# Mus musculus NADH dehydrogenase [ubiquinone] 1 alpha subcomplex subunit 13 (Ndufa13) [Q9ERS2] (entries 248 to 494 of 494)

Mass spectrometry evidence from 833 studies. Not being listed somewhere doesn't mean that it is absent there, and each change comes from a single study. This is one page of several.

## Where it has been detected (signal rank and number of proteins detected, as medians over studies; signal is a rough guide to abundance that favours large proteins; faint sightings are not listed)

hippocampal graft (Homo sapiens with Mus musculus)  #2300 of 7600 (1 study)
blood progenitor cells  #2400 of 8300 (1 study)
T-cell blasts  #1700 of 4100 (1 study)
reprogrammed hepatocytes  #1600 of 3800 (1 study)
skin fibroblasts  #1900 of 5400 (1 study)
MEF cells  #1900 of 5100 (1 study)
BMA3.1A7 cells  #2000 of 5500 (1 study)
pre-B cells  #1500 of 3100 (1 study)
mast cells  #2300 of 6600 (1 study)
cortical neurons (Mus musculus with West Nile virus)  #1900 of 4800 (1 study)
forebrain excitatory neurons  #1900 of 4700 (1 study)
RIL-175 cells  #1200 of 1900 (1 study)
2-cell embryo  #1200 of 1800 (2 studies, 990 to 1500)
immortalized bone marrow-derived macrophages  #2100 of 5100 (3 studies, 910 to 2700)
pluripotent stem cells  #2400 of 7000 (1 study)
AML12 cells  #1900 of 4100 (3 studies, 750 to 1900)
gastruloids  #2100 of 5000 (1 study)
pericytes  #2100 of 5000 (1 study)
Th17 cells  #1700 of 3100 (1 study)
B cells  #2400 of 6000 (3 studies, 1400 to 2800)
CLU177 cells  #2000 of 4100 (1 study)
AML cells  #2300 of 5600 (1 study)
iKras PDAC cells  #2200 of 5100 (1 study)
lung tumor  #2200 of 5000 (2 studies, 2000 to 2400)
ML-1 cells  #2600 of 7000 (1 study)
renal proximal tubule cells  #1400 of 2000 (1 study)
B16 cells  #2400 of 5600 (1 study)
naive CD4+ T cells  #1900 of 3500 (2 studies, 1300 to 2400)
neocortex  #2300 of 5100 (1 study)
retinal progenitor cells  #2200 of 4700 (1 study)
activated splenocytes  #2400 of 5000 (1 study)
preMegE bone marrow progenitors  #2200 of 4200 (1 study)
Pfa1 cells  #2200 of 4100 (1 study)
T cells  #2700 of 6100 (3 studies, 2500 to 3300)
midbrain  #2400 of 5100 (1 study)
spleen T cells  #2000 of 3300 (1 study)
tendon  #2100 of 3600 (1 study)
lung fibroblasts  #2900 of 7100 (1 study)
lung adenocarcinoma cells  #2600 of 5500 (1 study)
forebrain  #2400 of 4700 (2 studies, 1300 to 3600)
tenocytes  #2800 of 6200 (1 study)
muscle satellite cells  #1900 of 2700 (1 study)
Hoxb8-derived neutrophils  #2300 of 3900 (1 study)
liver sinusoidal endothelial cells  #3100 of 6500 (1 study)
cancer-associated fibroblasts  #2800 of 5500 (1 study)
mammary xenograft tumor (Homo sapiens with Mus musculus)  #3500 of 8100 (1 study)
lineage-negative bone marrow cells  #2500 of 4000 (1 study)
LLC cells  #2900 of 5500 (1 study)
embryo head  #3400 of 7400 (1 study)
CGR8 cells  #3100 of 6000 (1 study)
blood basophils  #2400 of 3700 (1 study)
mIMCD-3 cells  #2900 of 5100 (2 studies, 2300 to 3400)
lymph node T cells  #3500 of 7000 (1 study)
NIH-3T3 cells  #2900 of 4900 (5 studies, 2100 to 3200)
nucleus pulposus  #2800 of 4300 (1 study)
E0771 cells  #3300 of 6000 (1 study)
B16-F10 cells  #3700 of 7400 (1 study)
lung neutrophils  #2900 of 4200 (1 study)
MH22a cells  #3700 of 6300 (1 study)

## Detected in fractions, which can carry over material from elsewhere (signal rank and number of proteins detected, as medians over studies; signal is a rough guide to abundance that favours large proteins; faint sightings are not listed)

heart, membranes  #74 of 3800 (2 studies, 40 to 110)
kidney, nuclear extract  #120 of 7200 (1 study)
heart, integral membranes  #59 of 1100 (1 study)
skeletal muscle, soluble fraction  #120 of 3100 (1 study)
bone marrow, membranes  #220 of 8500 (1 study)
brain and spinal cord, myelin  #170 of 4400 (1 study)
kidney tubular epithelial cells, mitochondria  #95 of 1400 (1 study)
heart, mitochondria  #85 of 890 (15 studies, middle half 64 to 100)
hippocampus, autophagic vesicles  #130 of 1800 (1 study)
hippocampus, P2 membrane fraction  #170 of 2900 (1 study)
skeletal muscle, insoluble fraction  #140 of 1800 (1 study)
C2C12 cells, nucleus  #260 of 5800 (1 study)
skeletal muscle, mitochondria  #94 of 680 (2 studies, 73 to 110)
skeletal muscle, integral membranes  #120 of 1100 (1 study)
brown adipose tissue, mitochondria  #130 of 1100 (7 studies, 97 to 270)
striatum, synaptic membranes  #210 of 2700 (2 studies, 60 to 360)
brain, mitochondria  #210 of 2400 (3 studies, 110 to 220)
hippocampus, synaptosomes  #270 of 3900 (6 studies, 160 to 510)
liver, nuclear extract  #390 of 6500 (1 study)
brown adipocytes, mitochondria  #280 of 3200 (1 study)
kidney, mitochondria  #200 of 1600 (1 study)
striatum, synaptic mitochondria  #160 of 1000 (1 study)
cerebral cortex, synaptosomes  #400 of 6400 (2 studies, 390 to 400)
prefrontal cortex, synaptic membranes  #280 of 3100 (1 study)
striatum, synaptosomes  #330 of 4300 (2 studies, 220 to 440)
kidney, integral membranes  #230 of 1700 (1 study)
mesothelial cells, membranes  #440 of 6000 (1 study)
synaptosomes  #290 of 2300 (2 studies, 230 to 340)
cerebral cortex, synaptoneurosomes  #450 of 5500 (2 studies, 240 to 660)
gastrocnemius muscle, soluble fraction  #410 of 4300 (1 study)
brain, myelin  #250 of 1600 (1 study)
adipocytes, extracellular vesicles  #260 of 1800 (1 study)
neocortex, polysomes  #280 of 2000 (1 study)
spleen, integral membranes  #300 of 2200 (1 study)
retina, membranes  #320 of 2600 (2 studies, 120 to 530)
liver, membranes  #380 of 3500 (1 study)
skeletal muscle, myofibrillar fraction  #230 of 1100 (1 study)
cerebellar neurons, axons  #240 of 1100 (1 study)
cortical neuron soma, soma  #540 of 5800 (1 study)
liver, cytoplasm  #590 of 6600 (1 study)
sciatic nerve, myelin  #230 of 1000 (1 study)
cerebral cortex, synaptic membranes  #260 of 1100 (1 study)
inferior colliculus, synaptosome-enriched P2 fraction  #520 of 4700 (1 study)
GT1-7 cells, mitochondria  #460 of 3400 (1 study)
kidney, extracted fraction  #380 of 2300 (1 study)
brain microvessels, microvascular fragments  #780 of 9100 (1 study)
liver, mitochondria  #380 of 2000 (7 studies, 270 to 550)
brain, extracellular vesicles  #310 of 1300 (1 study)
brain, synaptic vesicles  #500 of 3100 (1 study)
lung, nuclear extract  #770 of 7400 (1 study)
intestinal organoids, mitochondria  #460 of 2700 (1 study)
retina photoreceptor segments, photoreceptor segments  #510 of 3000 (1 study)
stem cells, chromatin  #620 of 4300 (1 study)
tail tendon, soluble fraction  #500 of 2600 (1 study)
hepatic stellate cells, membranes  #620 of 3900 (1 study)
forebrain, integral membranes  #440 of 1900 (1 study)
small intestinal epithelial cells, membranes  #820 of 6400 (1 study)
embryonic stem cells, nucleus  #850 of 6700 (1 study)
striatum synaptosomes, synaptosomes  #530 of 2500 (1 study)
cortical neuron neurites, neurites  #710 of 4500 (1 study)
intestine, integral membranes  #470 of 1900 (1 study)
GT1-7 cells, light organelle pellet  #630 of 3500 (1 study)
spinal cord, insoluble fraction  #680 of 3800 (1 study)
C2C12 cells, cytoplasm  #930 of 6900 (1 study)
frontal cortex, synaptosomes  #630 of 3000 (1 study)
heart, decellularized extracellular matrix  #600 of 2600 (1 study)
hippocampus, synaptic membranes  #670 of 2900 (1 study)
neocortex, 80S ribosomes  #600 of 2200 (1 study)
pancreas, soluble fraction  #820 of 4000 (1 study)
cerebellum, synaptic membranes  #720 of 3000 (1 study)
brain, membranes  #840 of 3900 (3 studies, 140 to 930)
brain, synaptoneurosomes  #960 of 4300 (1 study)
embryonic fibroblasts, membranes  #1000 of 3700 (1 study)
cerebral cortex, cytosol  #1700 of 8200 (1 study)
gonadal white adipocytes, culture medium  #1600 of 6900 (1 study)

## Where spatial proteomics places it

mitochondrion  cortical neurons, primary neurons, liver, E14TG2a cells, RAW264.7 cells

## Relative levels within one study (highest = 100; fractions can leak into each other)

heart mitochondria 100, brown adipose tissue mitochondria 33, kidney mitochondria 29, liver mitochondria 11
right ventricle 100, left atrium 59, right atrium 53, left ventricle 33
heart 100, lung 42, skeletal muscle 38, telencephalon 38, down to spleen 26
brain 100, kidney 99, liver 55
kidney 100, lung 10, thymus 6, spleen 4
skeletal muscle 100, muscle-tendon junction 70, tendon 19
kidney 100, brain 67, liver 54
heart 100, brain 30, skeletal muscle 28, stomach 26, down to spleen 6
dorsal spinal cord 100, dorsal root ganglion 36, sciatic nerve 29, paw skin 17
cone photoreceptors 100, retina 88, rod photoreceptors 26
fractions of 4T1 cells: blebbisomes 100, motile vesicles 85, 2800 g pellet 81, large extracellular vesicles 16, down to small extracellular vesicles 1

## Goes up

voluntary wheel running vs sedentary, female mice at ZT16, in biceps femoris muscle of young mice: 1.5× (n=3)
4 weeks vs 1 week of age, in brain of C57BL/6J mice: 2.7× (n=9)
12 weeks high-fat diet vs chow diet, in wild type, in brown adipose tissue of mice: 1.4× (n=4)
Zbed6 knockout vs wild type, in C2C12 mouse myoblast cells: 2.4×
Ant2 knockout vs wild type, in CD8 T cells from spleen of mice: quantified only in Ant2 knockout (n=5)
Beng50 vs untreated, wild-type cells, in cultured mouse cells with wild-type ZNG1: 1.7× (n=4)
CYLD-deficient vs wild-type, day 3 of reprogramming, in mouse embryonic fibroblasts and early iPSC colonies during reprogramming with Yamanaka factors: 2× (n=3)
CYLD-deficient vs wild-type, day 4 of reprogramming, in mouse embryonic fibroblasts and early iPSC colonies during reprogramming with Yamanaka factors: 1.9× (n=3)
Foxn1 overexpression vs GFP control, both in hypoxia, in cultured mouse keratinocytes co-cultured with dermal fibroblasts: 1.5×
4 weeks vs 1 week of age, in kidney of C57BL/6J mice: 3.1× (n=10)
postnatal day 1 vs embryonic day 15.5, wild type, in whole lenses of postnatal day 1 C57BL/6J mice vs whole lenses of embryonic day 15.5 C57BL/6J mice: 1.8× (n=3)
postnatal day 30 vs postnatal day 1, wild type, in whole lenses of postnatal day 30 C57BL/6J mice vs whole lenses of postnatal day 1 C57BL/6J mice: 1.5× (n=3)
32 °C vs 37 °C, both in 350 mOsm/l medium, in quiescent primary lung fibroblasts from mice, grown to confluence in culture: 1.4× (n=2)
E15.5 vs E14, in neocortex lysate of CD-1 mice: 1.9× (n=3)
cycloheximide vs control, in mouse NIH/3T3 fibroblasts: 1.8× (n=4)
24 h 2D culture of primary hepatocytes vs whole liver, in primary hepatocytes isolated from liver of adult male C57BL/6NTac mice and 2D-cultured vs liver of adult male C57BL/6NTac mice: 4× (n=8)
Ube2h conditional knockout (Vav1-Cre) vs wild type, in sorted blood reticulocytes of mice: 1.3× (n=3)
cold (5 °C) vs thermoneutral (30 °C), 3 weeks, in subcutaneous white adipose tissue of male C57BL/6J mice: 4.4× (n=5)
5% protein vs 20% protein diet, both high-carbohydrate, wild type, in white adipose tissue of mice: 2.4× (n=4)

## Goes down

TLR9 ligand added vs none, in wild-type B cells stimulated with anti-IgM and anti-CD40, in splenic CD23+ B cells from mice, purified and stimulated in vitro: 1.3× (n=4)
anti-CD40 (40 h) vs naive, in B cells purified from lymph nodes of adult C57BL/6 mice: 1.6× (n=3)
anti-CD40 + IL-4 (40 h) vs naive, in B cells purified from lymph nodes of adult C57BL/6 mice: 1.8× (n=3)
anti-IgM + anti-CD40 + IL-4 (40 h) vs naive, in B cells purified from lymph nodes of adult C57BL/6 mice: 1.7× (n=3)
anti-IgM + IL-4 (40 h) vs naive, in B cells purified from lymph nodes of adult C57BL/6 mice: 1.9× (n=3)
amyloid plaques of APPPS1-21 mice vs regions of non-transgenic littermates, in laser-microdissected brain tissue regions of mice: 1.8× (n=6)
germline Ucp1 knockout vs wild type, in brown adipose tissue of adult mice: 2× (n=8)
sorafenib vs DMSO, in C2C12 mouse myotubes: 2.5× (n=3)
DSS colitis day 10 vs healthy, in decellularized extracellular matrix of colon from mice: 3.3× (n=5)
wild-type C. rodentium-attached cells (6 dpi) vs uninfected, in EpCAM+ colonic epithelial cells sorted from distal colon of C57BL/6 mice: 1.7× (n=3)
CRM12 C. rodentium-attached cells (6 dpi) vs uninfected, in EpCAM+ colonic epithelial cells sorted from distal colon of C57BL/6 mice: 1.5× (n=3)
epiblast-like cells (48 h differentiation) vs naive embryonic stem cells, both wild type, in epiblast-like cells differentiated for 48 h from mouse J1 embryonic stem cells vs naive mouse J1 embryonic stem cells cultured in 2i/LIF: 1.6× (n=3)
Bud23 knockout (Mck-Cre) vs Cre-negative littermate control, in hearts of 26-day-old Bud23 fl/fl mice: 1.6× (n=3)
Clpp knockout vs wild type, in heart mitochondria isolated from 17-week-old mice: 1.7× (n=3)
Ssbp1 knockout vs control, in ultrapure mitochondria isolated from hearts of 11-week-old mice: 4.1× (n=5)
Ssbp1 knockout vs control, in ultrapure mitochondria isolated from hearts of 17-week-old mice: 7.7× (n=5)
heterozygous Chchd10 mutant knock-in vs wild type, in heart tissue of mice: 3× (n=4)
Polrmt knockout vs control, in Percoll-purified mitochondria from hearts of mice: 3.6× (n=9)
Tfam knockout vs control, in Percoll-purified mitochondria from hearts of mice: 7.2× (n=2)
Mterf4 knockout vs control, in Percoll-purified mitochondria from hearts of mice: 8.3× (n=4)
Lrpprc knockout vs control, in Percoll-purified mitochondria from hearts of mice: 2× (n=3); this study has 2 more such comparisons
Slirp knockout vs wild type, in Percoll-purified heart mitochondria of 12-week-old C57BL/6N mice: 1.6× (n=5)
Barth syndrome model vs wild type, both given solvent, in heart tissue of mice: 2× (n=3)
Taz knockout vs wild type, both on regular chow, in heart of mice fed regular chow or nicotinamide riboside chow: 2.7× (n=6)
Rbm20 P635L knock-in vs wild type, in NP-40 soluble fraction of left ventricles of 14-17 week old mice: 1.4× (n=6)
cardiomyocyte Rhot1/2 knockout vs control, at 4 weeks of age, in left ventricular heart tissue of mice with cardiomyocyte-selective Rhot1/2 deletion or controls: 1.6× (n=6)
day 4 neutrophils vs day 0 progenitors, control cells, in neutrophils differentiated from mouse Hoxb8 cells for 4 days vs mouse Hoxb8 cell-derived progenitors, before differentiation: 2.4× (n=3)
LPS (24 h) vs untreated, in wild type cells, in immortalized adult-derived mouse microglial (IMG) cells: 1.7× (n=3)
wild-type Citrobacter rodentium infection vs uninfected, in intestinal epithelial cells isolated from the colon of mice: 1.3× (n=2)
unilateral ureteral obstruction vs sham operation, in kidney of adult mice: 4.5× (n=5)
Apc/Smad4 intestinal cancer cachexia vs wild-type littermates, males, in liver of C57BL/6N-background mice: 1.4× (n=2)
SEKI melanoma xenograft cachexia vs tumour-free controls, females, in liver of BALB/c nude mice: 1.3× (n=2)
SEKI melanoma xenograft cachexia vs tumour-free controls, males, in liver of BALB/c nude mice: 1.3× (n=2)
IMT vs vehicle, both on a chow diet, in liver tissue of adult male C57BL/6N mice on a chow diet: 2.6× (n=3)
IMT vs vehicle, both on a high-fat diet, in liver tissue of adult male C57BL/6N mice on a high-fat diet: 2.8× (n=3)
IMT vs vehicle, both on a chow diet, in ultrapure mitochondria isolated from liver of adult male C57BL/6N mice on a chow diet: 2.7× (n=3)
IMT vs vehicle, both on a high-fat diet, in ultrapure mitochondria isolated from liver of adult male C57BL/6N mice on a high-fat diet: 3.5× (n=3)
high-fat diet alternating with ketogenic diet vs high-fat diet alone, in liver of adult male C57BL/6J mice: 1.6× (n=2)
liver-specific Lonp1 knockout vs wild type, in liver of mice: 2.8× (n=3)
hepatocyte-specific Atg7 knockout vs control, in cytoplasmic fraction of livers from 3-month-old C57BL/6 mice: 1.5×
Neisseria OMVs (50 µg/mL, 24 h) vs PBS, in mouse macrophages in culture: 2.3× (n=3)
Ndufs4 knockout vs non-targeting control, in allograft tumors of mouse melanoma cells grown in C57BL/6 mice: 1.3× (n=4)
lean-mouse adipocyte EVs (ultracentrifugation) vs vehicle, in SILAC heavy-labelled mouse MIN6 insulinoma cells: 1.8× (n=4)
Mfn2 knockout vs control, at 8 weeks, in YFP-high sorted Purkinje neurons of mice: 1.7× (n=3)
IFN-γ activation vs resting, in phagosomes isolated from RAW264.7 mouse macrophages: 2.7× (n=3)
Pkp2 conditional knockout vs control, in right ventricle of mice: 1.9× (n=5)
chronic hypoxia vs standard chow diet (normoxia), in right ventricle of adult mice: 1.5× (n=4)
CAG-TFAM overexpression vs control, in skeletal muscle of C57BL/6N mice: 4× (n=4)
skin incision vs sham, in skin of mice: 1.8× (n=3)
PolgA mtDNA mutator vs wild type, both sedentary, in striatum of 30-week-old male mice: 1.4× (n=4)
smooth muscle-specific LRP1 knockout vs wild type, in superior mesenteric artery of 14-week-old mice: 1.6× (n=4)
high-fat diet vs control diet, in visceral white adipose tissue of adult male C57BL/6 mice: 1.5× (n=6)

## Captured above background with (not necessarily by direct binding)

ATG7(2) pull-down vs empty vector pull-down, in anti-FLAG pull-downs from Atg7 knockout mouse embryonic fibroblasts: 3.8× (n=3)
SSBP1 antibody vs PABPC1 antibody, in antibody-guided proximity-labeling pull-downs from mouse RAW264.7 macrophage cells: 2.6× (n=3)

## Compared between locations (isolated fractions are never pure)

MoVes vs small EVs, in extracellular vesicles from mouse 4T1 breast cancer cells: 93× higher (n=3)
MoVes vs large EVs, in extracellular vesicles from mouse 4T1 breast cancer cells: 4.5× higher (n=3)
GFP-positive interneurons vs GFP-negative cells, both sham, in Mus musculus: 1.6× lower (n=6)
dorsal spinal cord vs dorsal root ganglia, in Mus musculus: 2.8× higher (n=6)
heart vs brown adipose tissue, in Mus musculus mitochondria: 3.4× higher (n=5)
heart vs skeletal muscle, in Mus musculus: 2.6× higher (n=4)
crypt region (Paneth cell-enriched) vs smooth muscle, in laser-capture microdissected regions of mouse small intestine: 1.8× lower (n=3)
kidney vs brain, in Mus musculus: 1.5× higher (n=2)
kidney vs liver, ZT4, in Mus musculus nuclear extract: 2.9× higher (n=3)
kidney vs liver, ZT7, in Mus musculus nuclear extract: 5× higher (n=3)
kidney vs liver, ZT10, in Mus musculus nuclear extract: 2.4× higher (n=3)
liver vs heart, in Mus musculus mitochondria: 9.1× lower (n=5)
liver vs brain, in Mus musculus: 1.8× lower (n=2)
lung vs kidney, in Mus musculus: 10× lower (n=3)
lung vs liver, in Mus musculus membranes: 4.5× lower (n=3)
lung vs liver, ZT7, in Mus musculus nuclear extract: 1.8× higher (n=3)
lung vs liver, ZT10, in Mus musculus nuclear extract: 3× lower (n=3)
mesangial cells vs endothelial cells, in Mus musculus: 1.8× higher (n=5)
nucleus vs cytosol, in mouse neural stem cells: 2× higher (n=4)
pDC vs cDC2, in Mus musculus: 2.3× higher (n=4)
preCFU-E vs preMegE, both wild type, in Mus musculus: 1.6× higher (n=3)
outer nuclear layer vs photoreceptor segments, in control mice, in Mus musculus: 11× lower (n=6)
right atrium vs right ventricle, in heart tissue of mice: 1.8× lower (n=3)
exosomes vs parental cell lysate, in Mus musculus T-cell blasts: 5.1× higher (n=3)
TIS vs parental cell lysate, in Mus musculus T-cell blasts: 2.2× higher (n=3)
exosomes vs parental cell lysate, in Mus musculus T-cell blasts: 1.5× higher (n=3)
tendon vs central muscle, in soleus muscle of mice, dissected into parts: 5.4× lower (n=4)
tendon vs muscle-tendon junction, in soleus muscle of mice, dissected into parts: 3.9× lower (n=4)